Mid1ip1 (Mid1-interacting protein 1), Mus musculus [Q9CQ20]

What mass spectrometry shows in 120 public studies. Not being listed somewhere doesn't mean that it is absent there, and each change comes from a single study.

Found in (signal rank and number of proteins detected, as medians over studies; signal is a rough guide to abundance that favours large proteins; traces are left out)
  type II pneumocytes	no. 600 of 1600 (1 study)
  fetal liver HSPCs	no. 930 of 3800 (1 study)
  renal proximal tubule cells	no. 780 of 2000 (1 study)
  hippocampal neurons	no. 2600 of 8000 (1 study)
  dorsal root ganglion	no. 2800 of 8800 (2 studies, 2600 to 3100)
  iKras PDAC cells	no. 2400 of 5100 (1 study)
  C2C12 myotubes	no. 2000 of 3600 (1 study)
  adipose tissue	no. 2800 of 6500 (1 study)
  Hepa 1-6 cells	no. 3000 of 7800 (1 study)
  brown adipose tissue	no. 2500 of 5300 (4 studies, 1700 to 3200)
  AML12 cells	no. 2600 of 5600 (2 studies, 2500 to 2700)
  lung	no. 2800 of 6300 (11 studies, middle half 2600 to 3700)
  astrocytes	no. 2900 of 6800 (2 studies, 1300 to 4500)
  alveolar type 2 cells	no. 2200 of 3700 (1 study)
  hepatocytes	no. 2700 of 5800 (2 studies, 1700 to 3800)
  subcutaneous white adipose tissue	no. 3200 of 6900 (2 studies, 2900 to 3500)
  immortalized bone marrow-derived macrophages	no. 2800 of 5100 (1 study)
  neural stem cells	no. 2500 of 4000 (3 studies, 1800 to 5000)
  lung tumor	no. 3000 of 5500 (1 study)
  B16-F10 cells	no. 3700 of 7400 (1 study)
  liver	no. 3400 of 5700 (25 studies, middle half 2600 to 3900)
  embryonic cerebral cortex	no. 3300 of 5300 (1 study)
  IMG microglial cells	no. 4100 of 8100 (1 study)
  cerebellum	no. 3500 of 5700 (2 studies, 3400 to 3700)
  stomach	no. 4100 of 7700 (1 study)
  brain	no. 3900 of 6600 (5 studies, 2900 to 5700)
  testis	no. 4400 of 8500 (4 studies, 3900 to 5800)
  sciatic nerve	no. 4100 of 7000 (3 studies, 3700 to 4400)
  cerebral cortex	no. 4400 of 6900 (4 studies, 3300 to 5700)
  CD8+ T cells	no. 4900 of 7900 (1 study)
  spinal cord stem cell cultures	no. 4900 of 7700 (1 study)
  hypothalamus	no. 4700 of 7100 (2 studies, 4500 to 4900)
  thalamus	no. 5200 of 8800 (1 study)
  embryonic fibroblasts	no. 5100 of 7900 (2 studies, 3900 to 6200)
  bone marrow-derived macrophages	no. 4800 of 7100 (2 studies, 4300 to 5400)
  hippocampus	no. 5100 of 7300 (5 studies, 3100 to 5800)
  ovary	no. 5300 of 7900 (1 study)
  colon	no. 6000 of 9400 (2 studies, 5800 to 6100)
  kidney	no. 7200 of 11000 (1 study)

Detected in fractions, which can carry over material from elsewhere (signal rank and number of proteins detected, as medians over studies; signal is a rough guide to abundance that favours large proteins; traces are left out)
  lung, nuclear extract	no. 1700 of 7400 (1 study)

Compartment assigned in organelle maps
  cytoplasm	liver

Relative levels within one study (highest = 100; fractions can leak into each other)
  liver 100, brain 60, kidney 30
  paw skin 100, dorsal root ganglion 82, sciatic nerve 44, dorsal spinal cord 40

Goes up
  B cells purified from lymph nodes of adult C57BL/6 mice; anti-CD40 (40 h) vs naive: quantified only in CD40 (n=3)
  primary CD4+ T cells from mice transduced with an empty vector; CD3/CD28 activation for 48 h vs non-stimulated, empty vector: quantified only in Control 48 h (n=4)
  CD8+ T cells from wild-type mice; CD3/CD28 stimulation for 48 h vs not stimulated, Foxk1 knockout: quantified only in KO 48 h (n=4)
  mouse embryonic stem cell-derived gastruloids; 96 h vs 0 h: quantified only in 96 h (n=3)
  intestinal epithelial cells isolated from the colon of mice; wild-type Citrobacter rodentium infection vs uninfected: 1.8x (n=2)
  mouse kidney medullary (KM) cells; ethanol vs untreated, in wild-type cells: quantified only in WT EtOH (n=3)
  liver of C57BL/6J mice; 4 weeks vs 1 week of age: 2.3x (n=10)
  distant normal liver tissue of mice with hepatocellular carcinoma; HCC recurrence vs no recurrence: 1.8x (n=7)
  lung of adult C57BL/6J mice; Adh5 knockout vs wild type, both bleomycin-treated: 1.5x (n=3)
  quiescent primary lung fibroblasts from mice, grown to confluence in culture; 32 °C vs 37 °C, both in 350 mOsm/l medium: 1.4x (n=2)
  cultured primary mouse mast cells; IgE and IL-4 vs untreated: 1.9x (n=4)
  cultured primary mouse mast cells; IL-4 and IL-33 vs untreated: 2.7x (n=4)
  subcutaneous white adipose tissue of male C57BL/6J mice; cold (5 °C) vs thermoneutral (30 °C), 3 weeks: 3.1x (n=5)
  white adipose tissue of mice; 5% protein vs 20% protein diet, both high-carbohydrate, wild type: 2x (n=4)

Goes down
  splenic follicular B cells from mice, sorted and activated in culture with anti-IgM and IL-4 for 24 h; Myc knockout vs control: 2.1x (n=3)
  primary B cells from mouse lymph nodes, activated in culture; rapamycin vs no rapamycin, both with anti-IgM + anti-CD40 + IL-4: quantified only in IgM+CD40+IL-4 (n=3)
  interscapular brown adipose tissue of mice; high-fat diet vs normal chow diet: 4.2x (n=4)
  C2C12 mouse myotubes; sorafenib vs DMSO: quantified only in DMSO control (n=3)
  cultured mouse cells with wild-type ZNG1; Beng50 vs untreated, wild-type cells: quantified only in WT untreated (n=4)
  mouse embryonic fibroblasts and early iPSC colonies during reprogramming with Yamanaka factors; CYLD-deficient vs wild-type, day 4 of reprogramming: 2.1x (n=3)
  mouse embryonic fibroblasts with non-phosphorylatable eIF2α (S51A, A/A); 200 nM halofuginone (5 h) vs untreated, in eIF2α A/A cells: 2x (n=2)
  mouse EPP2 pancreatic cancer cells with doxycycline-induced Cas9; Elp3 knockout vs control, both with 50 nM rapamycin: 1.8x (n=5)
  mouse Hepa1-6 hepatoma cells; 6-AN/Cys@ZIF-8 (24 h) vs untreated: 2.3x (n=4)
  cultured mouse keratinocytes co-cultured with dermal fibroblasts; Foxn1 overexpression vs GFP control, both in normoxia: 2.7x
  cultured mouse keratinocytes co-cultured with dermal fibroblasts; Foxn1 overexpression vs GFP control, both in hypoxia: 4.4x
  liver of mice; CDAHFD vs regular chow: 6.8x (n=6)
  lung of adult C57BL/6J mice; bleomycin (21 days) vs PBS, in wild type: 1.5x (n=3)
  macrophages differentiated in culture from mouse Hoxb8 progenitors with M-CSF; LPS (100 ng/ml, 24 h) vs untrained: quantified only in untrained (n=4)
  mouse embryonic fibroblast (MEF) cells; osmotic stress (sucrose 450 mosm/L, 24 h) vs control medium, both mock transfected: 4.4x (n=5)
  mouse embryonic fibroblast (MEF) cells; osmotic stress (sucrose 450 mosm/L, 24 h) vs control medium, both Bpgm knockdown: 5.2x (n=5)
  Wnk1 fl/- MLL-AF9 mouse leukaemia cells grown in culture; WNK1 inhibitor Compound 12 (3 h) vs DMSO: 1.5x (n=4)
  primary hepatocytes isolated from liver of adult male C57BL/6NTac mice and 2D-cultured vs liver of adult male C57BL/6NTac mice; 24 h 2D culture of primary hepatocytes vs whole liver: quantified only in Liver (n=8)
  sciatic nerve of C57BL/6J mice; 14-week-old vs 4-week-old females: 1.6x (n=3)
  back skin of adult mice; imiquimod with vehicle gel vs vehicle gel only: 2.1x (n=6)
  subcutaneous white adipose tissue of adult male C57BL/6 mice; high-fat diet vs control diet: 3.9x (n=6)
  subcutaneous white adipose tissue of adult male C57BL/6 mice; high-fat diet in low responders vs control diet: 2.7x (n=5)

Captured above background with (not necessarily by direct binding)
  streptavidin pull-downs from mouse embryonic stem cells stably expressing BirA* fusion proteins; BirA*-LSD1 pull-down vs BirA*-NLS, retinoic acid for 24 h: 2.9x (n=4)

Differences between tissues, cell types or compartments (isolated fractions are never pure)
  Mus musculus; dorsal spinal cord vs dorsal root ganglia: 2x lower (n=6)
  Mus musculus nuclear extract; kidney vs liver, ZT4: 2.7x lower (n=3)
  Mus musculus nuclear extract; kidney vs liver, ZT7: 3.2x lower (n=3)
  Mus musculus nuclear extract; kidney vs liver, ZT10: 5.9x lower (n=3)
  Mus musculus; liver vs brain: 1.6x higher (n=2)
  Mus musculus nuclear extract; lung vs liver, ZT7: 2x higher (n=3)

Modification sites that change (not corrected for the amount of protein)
  S110 phosphorylation (Q9CQ20): ULK1/ULK2 double knockout mouse embryonic fibroblasts; HBSS starvation (1 h) vs fed DMEM, in ULK1-re-expressing cells: 1.9x higher (n=5)
  S110 phosphorylation (Q9CQ20): hippocampus of adult male C57BL/6N mice; pilocarpine-induced status epilepticus vs mock treatment, both 4 h after, diazepam given to both: 1.4x higher (n=4)
  S110 phosphorylation (Q9CQ20): mouse NMuMG mammary epithelial cells stably expressing the indicated construct; Fgfr2 lacking exon 18 vs full-length Fgfr2: quantified only in Fgfr2-dE18 (n=4)
  S110 phosphorylation (Q9CQ20): mouse NMuMG mammary epithelial cells stably expressing the indicated construct; Fgfr2 lacking exon 18 fused to Bicc1 vs full-length Fgfr2 fused to Bicc1: 2.5x higher (n=3)
  S71 phosphorylation (Q9CQ20): 3T3-L1 adipocytes differentiated in culture from fibroblasts; insulin stimulation vs no insulin, both untreated: 5.5x higher (n=4)
  S71 phosphorylation (Q9CQ20): mouse 3T3-L1 adipocytes differentiated in culture; insulin (100 nM, 10 min) vs no insulin, in control cells: 3x higher (n=6)
  S71 phosphorylation (Q9CQ20): mouse 3T3-L1 adipocytes differentiated in culture; insulin (100 nM, 10 min) vs no insulin, in dexamethasone-treated cells: 3.4x higher (n=4)
  S71 phosphorylation (Q9CQ20): mouse 3T3-L1 adipocytes differentiated in culture; insulin (100 nM, 10 min) vs no insulin, in MPQ-treated cells: 4.1x higher (n=4)
  S71 phosphorylation (Q9CQ20): mouse 3T3-L1 adipocytes differentiated in culture; dexamethasone vs untreated, both insulin-stimulated: 2.1x lower (n=4)
  S71 phosphorylation (Q9CQ20): mouse 3T3-L1 adipocytes differentiated in culture; dexamethasone vs untreated, both unstimulated: 2.6x lower (n=4)
  S71 phosphorylation (UID109148): mouse IB10 embryonic stem cells; 1 Gy X-rays vs unirradiated, 5 min after irradiation: 1.7x higher (n=6)
  S74 phosphorylation (Q9CQ20): mouse 3T3-L1 adipocytes differentiated in culture; insulin (100 nM, 10 min) vs no insulin, in control cells: 2x higher (n=6)
  S74 phosphorylation (Q9CQ20): mouse 3T3-L1 adipocytes differentiated in culture; dexamethasone vs untreated, both insulin-stimulated: 2.6x lower (n=4)
  S74 phosphorylation (Q9CQ20): mouse 3T3-L1 adipocytes differentiated in culture; dexamethasone vs untreated, both unstimulated: 2.4x lower (n=4)
  S78 phosphorylation (Q9CQ20): mouse 3T3-L1 adipocytes differentiated in culture; insulin (100 nM, 10 min) vs no insulin, in TNF-treated cells: 2.8x lower (n=4)
  T66 phosphorylation (Q9CQ20): mouse 3T3-L1 adipocytes differentiated in culture; insulin (100 nM, 10 min) vs no insulin, in control cells: 3.1x higher (n=6)
  T66 phosphorylation (Q9CQ20): mouse 3T3-L1 adipocytes differentiated in culture; insulin (100 nM, 10 min) vs no insulin, in dexamethasone-treated cells: 4.6x higher (n=4)
  T66 phosphorylation (Q9CQ20): mouse 3T3-L1 adipocytes differentiated in culture; chronic insulin vs untreated, both insulin-stimulated: 1.7x lower (n=4)
  T66 phosphorylation (Q9CQ20): mouse 3T3-L1 adipocytes differentiated in culture; dexamethasone vs untreated, both insulin-stimulated: 1.9x lower (n=4); this study has 2 more such comparisons
  T67 phosphorylation (Q9CQ20): mouse 3T3-L1 adipocytes differentiated in culture; dexamethasone vs untreated, both insulin-stimulated: 1.7x lower (n=4)
  T67 phosphorylation (Q9CQ20): mouse 3T3-L1 adipocytes differentiated in culture; dexamethasone vs untreated, both unstimulated: 1.7x lower (n=4)
  T67 phosphorylation (UID136322): mouse IB10 embryonic stem cells; 1 Gy X-rays vs unirradiated, 5 min after irradiation: 1.7x higher (n=6)
  T67 phosphorylation (UID136322): mouse IB10 embryonic stem cells; 0.1 Gy X-rays vs unirradiated, 0.5 h after irradiation: 1.5x lower (n=6)
  T67 and/or S71 phosphorylation (Q9CQ20): mouse embryonic stem cells (E14TG2a) differentiated towards epiblast-like cells; 30 min of epiblast-like cell induction vs untreated: quantified only in 30 min (n=4)
  T67 and/or S71 phosphorylation (Q9CQ20): mouse embryonic stem cells (E14TG2a) differentiated towards epiblast-like cells; 72 h of epiblast-like cell induction vs untreated: quantified only in 72 h (n=4)